Title: Protein content of human iPSC-derived cerebral organoids, wild-type and SCN1A knockout combined [1-269 of 5390]

Cerebral organoids are three-dimensional brain-like tissues grown from human induced pluripotent stem cells. This study compared wild-type organoids with organoids lacking SCN1A, the gene for the Nav1.1 voltage-gated sodium channel, whose loss-of-function mutations cause Dravet syndrome, a severe childhood epilepsy. Samples from both genotypes, taken at the start of differentiation (day 0) and after 120 days, are combined here into a single picture of organoid protein content.

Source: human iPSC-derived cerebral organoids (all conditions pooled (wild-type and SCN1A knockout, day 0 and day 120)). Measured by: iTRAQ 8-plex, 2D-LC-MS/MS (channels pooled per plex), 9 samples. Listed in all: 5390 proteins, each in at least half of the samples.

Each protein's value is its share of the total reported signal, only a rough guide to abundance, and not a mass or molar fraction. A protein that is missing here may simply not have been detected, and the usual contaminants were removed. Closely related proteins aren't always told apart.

TUBA1A/TUBA3D/TUBA3C/… (Tubulin alpha-1A chain): 38000 ppm; ACTG1 (Actin, cytoplasmic 2): 29000 ppm; TUBB2A (Tubulin beta-2A chain): 26000 ppm; HSPA8 (Heat shock cognate 71 kDa protein): 12000 ppm; HSP90AB1 (Heat shock protein HSP 90-beta): 12000 ppm; GAPDH (Glyceraldehyde-3-phosphate dehydrogenase): 11000 ppm; EEF1A1/EEF1A1P5 (Elongation factor 1-alpha 1): 10000 ppm; HSPD1 (60 kDa heat shock protein, mitochondrial): 9500 ppm; ENO1 (Alpha-enolase): 8500 ppm; H2AC14/H2AC12/H2AJ/… (Histone H2A type 1-J): 8000 ppm; H2BC4/H2BC12L/H2BC12/… (Histone H2B type 1-C/E/F/G/I): 8000 ppm; VIM (Vimentin): 7300 ppm; YWHAE (14-3-3 protein epsilon): 6800 ppm; MAP1B (Microtubule-associated protein 1B): 6500 ppm; CLTC (Clathrin heavy chain 1): 5900 ppm; PKM (Pyruvate kinase PKM): 5900 ppm; TUBB4B (Tubulin beta-4B chain): 5800 ppm; EEF2 (Elongation factor 2): 5800 ppm; DPYSL3 (Dihydropyrimidinase-related protein 3): 5700 ppm; DPYSL2 (Dihydropyrimidinase-related protein 2): 5700 ppm; NPM1 (Nucleophosmin): 5700 ppm; PPIA (Peptidyl-prolyl cis-trans isomerase A): 5600 ppm; DYNC1H1 (Cytoplasmic dynein 1 heavy chain 1): 5400 ppm; HSP90AA1 (Heat shock protein HSP 90-alpha): 5300 ppm; UBA1 (Ubiquitin-like modifier-activating enzyme 1): 4900 ppm; CRMP1 (Dihydropyrimidinase-related protein 1): 4800 ppm; CFL1 (Cofilin-1): 4800 ppm.
ATP5F1B (ATP synthase F(1) complex subunit beta, mitochondrial): 4800 ppm; HSPA5 (Endoplasmic reticulum chaperone BiP): 4500 ppm; YWHAZ (14-3-3 protein zeta/delta): 4500 ppm; NCL (Nucleolin): 4400 ppm; LDHB (L-lactate dehydrogenase B chain): 4300 ppm; PGK1 (Phosphoglycerate kinase 1): 4300 ppm; PRDX1 (Peroxiredoxin-1): 4200 ppm; FASN (Fatty acid synthase): 4100 ppm; ATP5F1A (ATP synthase F(1) complex subunit alpha, mitochondrial): 4100 ppm; HNRNPA2B1 (Heterogeneous nuclear ribonucleoproteins A2/B1): 4100 ppm; FLNA (Filamin-A): 4000 ppm; HSP90B1 (Endoplasmin): 4000 ppm; H4C1 (Histone H4): 4000 ppm; TPI1 (Triosephosphate isomerase): 4000 ppm; CALM3/CALM2/CALM1 (Calmodulin-3): 4000 ppm; TUBB (Tubulin beta chain): 3900 ppm; TKT (Transketolase): 3800 ppm; ALDOA (Fructose-bisphosphate aldolase A): 3800 ppm; CKB (Creatine kinase B-type): 3800 ppm; UCHL1 (Ubiquitin carboxyl-terminal hydrolase isozyme L1): 3700 ppm; MDH2 (Malate dehydrogenase, mitochondrial): 3600 ppm; HNRNPA1 (Heterogeneous nuclear ribonucleoprotein A1): 3600 ppm; HNRNPU (Heterogeneous nuclear ribonucleoprotein U): 3600 ppm; TMSB4X (Thymosin beta-4): 3600 ppm; TUBB3 (Tubulin beta-3 chain): 3400 ppm; VCP (Transitional endoplasmic reticulum ATPase): 3300 ppm; SPTAN1 (Spectrin alpha chain, non-erythrocytic 1): 3300 ppm.
BASP1 (Brain acid soluble protein 1): 3200 ppm; PFN1 (Profilin-1): 3200 ppm; MYH10 (Myosin-10): 3100 ppm; PDIA3 (Protein disulfide-isomerase A3): 3000 ppm; SERPINH1 (Serpin H1): 3000 ppm; NCAM1 (Neural cell adhesion molecule 1): 2900 ppm; HNRNPC (Heterogeneous nuclear ribonucleoprotein C): 2900 ppm; PSAP (Prosaposin): 2900 ppm; EIF4A1 (Eukaryotic initiation factor 4A-I): 2800 ppm; HSPA4 (Heat shock 70 kDa protein 4): 2700 ppm; CCT5 (T-complex protein 1 subunit epsilon): 2700 ppm; NME2 (Nucleoside diphosphate kinase B): 2700 ppm; CALR (Calreticulin): 2600 ppm; GSTP1 (Glutathione S-transferase P): 2600 ppm; GDI2 (Rab GDP dissociation inhibitor beta): 2500 ppm; HSPA9 (Stress-70 protein, mitochondrial): 2400 ppm; RACK1 (Small ribosomal subunit protein RACK1): 2400 ppm; SPTBN1 (Spectrin beta chain, non-erythrocytic 1): 2400 ppm; HNRNPK (Heterogeneous nuclear ribonucleoprotein K): 2400 ppm; HNRNPM (Heterogeneous nuclear ribonucleoprotein M): 2300 ppm; ACTC1/ACTA2/ACTG2/… (Actin, alpha cardiac muscle 1): 2300 ppm; XRCC6 (X-ray repair cross-complementing protein 6): 2300 ppm; VDAC1 (Non-selective voltage-gated ion channel VDAC1): 2200 ppm; DPYSL5 (Dihydropyrimidinase-related protein 5): 2200 ppm; DHX9 (ATP-dependent RNA helicase A): 2200 ppm; TRIM28 (Transcription intermediary factor 1-beta): 2200 ppm; YWHAQ (14-3-3 protein theta): 2200 ppm.
MYH9 (Myosin-9): 2100 ppm; FSCN1 (Fascin): 2100 ppm; CLU (Clusterin): 2100 ppm; ENO2 (Gamma-enolase): 2100 ppm; CCT2 (T-complex protein 1 subunit beta): 2000 ppm; SLC25A6 (ADP/ATP translocase 3): 2000 ppm; HNRNPD (Heterogeneous nuclear ribonucleoprotein D0): 1900 ppm; XRCC5 (X-ray repair cross-complementing protein 5): 1900 ppm; HNRNPL (Heterogeneous nuclear ribonucleoprotein L): 1900 ppm; PGAM1 (Phosphoglycerate mutase 1): 1900 ppm; CCT3 (T-complex protein 1 subunit gamma): 1900 ppm; MSN (Moesin): 1800 ppm; CANX (Calnexin): 1800 ppm; RAN (GTP-binding nuclear protein Ran): 1800 ppm; PRKDC (DNA-dependent protein kinase catalytic subunit): 1800 ppm; L1TD1 (LINE-1 type transposase domain-containing protein 1): 1700 ppm; HSPE1 (10 kDa heat shock protein, mitochondrial): 1700 ppm; IDH1 (Isocitrate dehydrogenase [NADP] cytoplasmic): 1700 ppm; HSPA1B/HSPA1A (Heat shock 70 kDa protein 1B): 1700 ppm; RPS3 (Small ribosomal subunit protein uS3): 1700 ppm; RPL4 (Large ribosomal subunit protein uL4): 1700 ppm; HNRNPH1 (Heterogeneous nuclear ribonucleoprotein H): 1700 ppm; VDAC2 (Non-selective voltage-gated ion channel VDAC2): 1600 ppm; PARP1 (Poly [ADP-ribose] polymerase 1): 1600 ppm; KPNB1 (Importin subunit beta-1): 1600 ppm; HYOU1 (Hypoxia up-regulated protein 1): 1600 ppm; P4HB (Protein disulfide-isomerase): 1600 ppm.
DDX5 (Probable ATP-dependent RNA helicase DDX5): 1600 ppm; SYNCRIP (Synaptotagmin binding cytoplasmic RNA interacting protein): 1600 ppm; PEBP1 (Phosphatidylethanolamine-binding protein 1): 1600 ppm; RPLP0/RPLP0P6 (Large ribosomal subunit protein uL10): 1600 ppm; CCT8 (T-complex protein 1 subunit theta): 1600 ppm; HK1 (Hexokinase-1): 1600 ppm; SFPQ (Splicing factor, proline- and glutamine-rich): 1600 ppm; HNRNPA3 (Heterogeneous nuclear ribonucleoprotein A3): 1600 ppm; ACTN4 (Alpha-actinin-4): 1600 ppm; PGD (6-phosphogluconate dehydrogenase, decarboxylating): 1500 ppm; NONO (Non-POU domain-containing octamer-binding protein): 1500 ppm; PRDX2 (Peroxiredoxin-2): 1500 ppm; RPLP2 (Large ribosomal subunit protein P2): 1500 ppm; UGP2 (UTP--glucose-1-phosphate uridylyltransferase): 1500 ppm; PABPC1 (Polyadenylate-binding protein 1): 1500 ppm; PARK7 (Parkinson disease protein 7): 1500 ppm; PDIA4 (Protein disulfide-isomerase A4): 1500 ppm; EIF5A/EIF5AL1 (Eukaryotic translation initiation factor 5A-1): 1500 ppm; CCT6A (T-complex protein 1 subunit zeta): 1400 ppm; GDI1 (Rab GDP dissociation inhibitor alpha): 1400 ppm; PPIB (Peptidyl-prolyl cis-trans isomerase B): 1400 ppm; HMGB1/HMGB1P1 (High mobility group protein B1): 1400 ppm; LMNB1 (Lamin-B1): 1400 ppm; TPM3 (Tropomyosin 3): 1400 ppm; CCT7 (T-complex protein 1 subunit eta): 1400 ppm; INA (Alpha-internexin): 1400 ppm; RPSA (Small ribosomal subunit protein uS2): 1400 ppm.
TCP1 (T-complex protein 1 subunit alpha): 1400 ppm; NASP (Nuclear autoantigenic sperm protein): 1400 ppm; PHGDH (D-3-phosphoglycerate dehydrogenase): 1400 ppm; KRT8 (Keratin, type II cytoskeletal 8): 1400 ppm; EEF1G (Elongation factor 1-gamma): 1300 ppm; GPI (Glucose-6-phosphate isomerase): 1300 ppm; SET (Protein SET): 1300 ppm; RPS3A (Small ribosomal subunit protein eS1): 1300 ppm; VCL (Vinculin): 1300 ppm; ILF3 (Interleukin enhancer-binding factor 3): 1300 ppm; ATP1A1 (Sodium/potassium-transporting ATPase subunit alpha-1): 1300 ppm; ACLY (ATP-citrate synthase): 1300 ppm; MDH1 (Malate dehydrogenase, cytoplasmic): 1300 ppm; EZR (Ezrin): 1300 ppm; CCT4 (T-complex protein 1 subunit delta): 1300 ppm; MAP2 (Microtubule-associated protein 2): 1300 ppm; GANAB (Neutral alpha-glucosidase AB): 1300 ppm; PSAT1 (Phosphoserine aminotransferase): 1200 ppm; YWHAG (14-3-3 protein gamma): 1200 ppm; STIP1 (Stress-induced-phosphoprotein 1): 1200 ppm; MATR3 (Matrin-3): 1200 ppm; H3-3A/H3-4/H3-5 (Histone H3.3): 1200 ppm; STMN1 (Stathmin): 1200 ppm; GAP43 (Neuromodulin): 1200 ppm; HMGCS1 (Hydroxymethylglutaryl-CoA synthase, cytoplasmic): 1200 ppm; PRDX6 (Peroxiredoxin-6): 1200 ppm; GFAP (Glial fibrillary acidic protein): 1200 ppm.
DBN1 (Drebrin): 1200 ppm; RPL3 (Large ribosomal subunit protein uL3): 1100 ppm; ANXA5 (Annexin A5): 1100 ppm; PAICS (Bifunctional phosphoribosylaminoimidazole carboxylase/phosphoribosylaminoimidazole succinocarboxamide synthetase): 1100 ppm; LRPPRC (Leucine-rich PPR motif-containing protein, mitochondrial): 1100 ppm; PPP2R1A (Serine/threonine-protein phosphatase 2A 65 kDa regulatory subunit A alpha isoform): 1100 ppm; HNRNPA0 (Heterogeneous nuclear ribonucleoprotein A0): 1100 ppm; RPS12 (Small ribosomal subunit protein eS12): 1100 ppm; AHCY (Adenosylhomocysteinase): 1100 ppm; RPS4X (Small ribosomal subunit protein eS4, X isoform): 1100 ppm; TUBB2B (Tubulin beta-2B chain): 1100 ppm; MOB4 (MOB-like protein phocein): 1100 ppm; CAND1 (Cullin-associated NEDD8-dissociated protein 1): 1100 ppm; AASS (Alpha-aminoadipic semialdehyde synthase, mitochondrial): 1000 ppm; PTBP1 (Polypyrimidine tract-binding protein 1): 1000 ppm; RPS8 (Small ribosomal subunit protein eS8): 1000 ppm; PHB1 (Prohibitin 1): 1000 ppm; RTN4 (Reticulon-4): 1000 ppm; PRDX5 (Peroxiredoxin-5, mitochondrial): 1000 ppm; RPS2 (Small ribosomal subunit protein uS5): 1000 ppm; RPL6 (Large ribosomal subunit protein eL6): 1000 ppm; CRABP1 (Cellular retinoic acid-binding protein 1): 1000 ppm; CSE1L (Exportin-2): 1000 ppm; ILF2 (Interleukin enhancer-binding factor 2): 1000 ppm; H2BC21/H2BC11/H2BC3/… (Histone H2B type 2-E): 1000 ppm; PDIA6 (Protein disulfide-isomerase A6): 1000 ppm; ACO2 (Aconitate hydratase, mitochondrial): 990 ppm.
DDX39B (Spliceosome RNA helicase DDX39B): 980 ppm; AARS1 (Alanine--tRNA ligase, cytoplasmic): 980 ppm; IGF2BP1 (Insulin-like growth factor 2 mRNA-binding protein 1): 980 ppm; LDHA (L-lactate dehydrogenase A chain): 970 ppm; RBMX (RNA-binding motif protein, X chromosome): 970 ppm; CTSD (Cathepsin D): 970 ppm; INS/INS-IGF2 (Insulin): 960 ppm; DDX17 (Probable ATP-dependent RNA helicase DDX17): 950 ppm; IMPDH2 (Inosine-5'-monophosphate dehydrogenase 2): 950 ppm; FUS (RNA-binding protein FUS): 950 ppm; ATP5PO (ATP synthase peripheral stalk subunit OSCP, mitochondrial): 950 ppm; DBI (Acyl-CoA-binding protein): 940 ppm; RPL5 (Large ribosomal subunit protein uL18): 940 ppm; H2AZ2/H2AZ1 (Histone H2A.V): 930 ppm; FLNB (Filamin-B): 930 ppm; VAT1L (Synaptic vesicle membrane protein VAT-1 homolog-like): 930 ppm; GNAO1 (Guanine nucleotide-binding protein G(o) subunit alpha): 930 ppm; PHB2 (Prohibitin-2): 930 ppm; NES (Nestin): 930 ppm; MARCKS (Myristoylated alanine-rich C-kinase substrate): 920 ppm; RPL7 (Large ribosomal subunit protein uL30): 920 ppm; PTGES3 (Prostaglandin E synthase 3): 920 ppm; ARF1/ARF3 (ADP-ribosylation factor 1): 920 ppm; TUFM (Elongation factor Tu, mitochondrial): 920 ppm; PLEC (Plectin): 910 ppm; GOT2 (Aspartate aminotransferase, mitochondrial): 910 ppm; C1QBP (Complement component 1 Q subcomponent-binding protein, mitochondrial): 910 ppm.
SLC25A3 (Solute carrier family 25 member 3): 910 ppm; RPL12 (Large ribosomal subunit protein uL11): 880 ppm; SLC3A2 (Amino acid transporter heavy chain SLC3A2): 880 ppm; TUBA1B (Tubulin alpha-1B chain): 860 ppm; EEF1B2 (Elongation factor 1-beta): 860 ppm; RPS11 (Small ribosomal subunit protein uS17): 860 ppm; GLUD1/GLUD2 (Glutamate dehydrogenase 1, mitochondrial): 850 ppm; SSB (Lupus La protein): 850 ppm; SND1 (Staphylococcal nuclease domain-containing protein 1): 840 ppm; GNAI2 (Guanine nucleotide-binding protein G(i) subunit alpha-2): 840 ppm; NPEPPS (Puromycin-sensitive aminopeptidase): 830 ppm; RAB1A (Ras-related protein Rab-1A): 830 ppm; PCBP2 (Poly(rC)-binding protein 2): 820 ppm; ST13/ST13P4/ST13P5 (Hsc70-interacting protein): 810 ppm; PSIP1 (PC4 and SFRS1-interacting protein): 800 ppm; HNRNPR (Heterogeneous nuclear ribonucleoprotein R): 800 ppm; RPS7 (Small ribosomal subunit protein eS7): 790 ppm; SHMT2 (Serine hydroxymethyltransferase, mitochondrial): 790 ppm; GNB2 (Guanine nucleotide-binding protein G(I)/G(S)/G(T) subunit beta-2): 790 ppm; TXN (Thioredoxin): 790 ppm; RPS9 (Small ribosomal subunit protein uS4): 780 ppm; DCX (Neuronal migration protein doublecortin): 780 ppm; ANXA6 (Annexin A6): 780 ppm; WDR1 (WD repeat-containing protein 1): 780 ppm; RPS27A/UBC (Ubiquitin-ribosomal protein eS31 fusion protein): 770 ppm; ATP5PD (ATP synthase peripheral stalk subunit d, mitochondrial): 770 ppm; HSD17B4 (Peroxisomal multifunctional enzyme type 2): 770 ppm.
ATIC (Bifunctional purine biosynthesis protein ATIC): 770 ppm; IPO5 (Importin-5): 770 ppm; PSMD2 (26S proteasome non-ATPase regulatory subunit 2): 760 ppm; AP2B1 (AP-2 complex subunit beta): 760 ppm; HNRNPAB (Heterogeneous nuclear ribonucleoprotein A/B): 760 ppm; CAP1 (Adenylyl cyclase-associated protein 1): 760 ppm; RPL10A (Large ribosomal subunit protein uL1): 750 ppm; DDX3X (ATP-dependent RNA helicase DDX3X): 750 ppm; EPRS1 (Bifunctional glutamate/proline--tRNA ligase): 750 ppm; RPS17 (Small ribosomal subunit protein eS17): 750 ppm; GLO1 (Lactoylglutathione lyase): 750 ppm; CS (Citrate synthase, mitochondrial): 740 ppm; SRSF1 (Serine/arginine-rich splicing factor 1): 740 ppm; RPL7A (Large ribosomal subunit protein eL8): 740 ppm; PA2G4 (Proliferation-associated protein 2G4): 730 ppm; YBX1 (Y-box-binding protein 1): 730 ppm; FKBP4 (Peptidyl-prolyl cis-trans isomerase FKBP4): 730 ppm; ACAT2 (Acetyl-CoA acetyltransferase, cytosolic): 730 ppm; PYGB (Glycogen phosphorylase, brain form): 720 ppm; TALDO1 (Transaldolase): 720 ppm; PSMD1 (26S proteasome non-ATPase regulatory subunit 1): 720 ppm; GARS1 (Glycine--tRNA ligase): 720 ppm; ACTN1 (Alpha-actinin-1): 710 ppm; NEFM (Neurofilament medium polypeptide): 700 ppm; XPO1 (Exportin-1): 700 ppm; ADH5 (Alcohol dehydrogenase class-3): 690 ppm.

Tubulins, cytoplasmic actin, chaperones such as HSPA8 and HSP90, and glycolytic enzymes lead the list, as expected for a proliferating and differentiating cell mass. Neuronal development proteins, including the collapsin response mediators DPYSL2, DPYSL3 and CRMP1, along with MAP1B and UCHL1, rank highly and reflect neural differentiation. Because the pool mixes early day 0 material with mature day 120 organoids, it describes neither stage alone.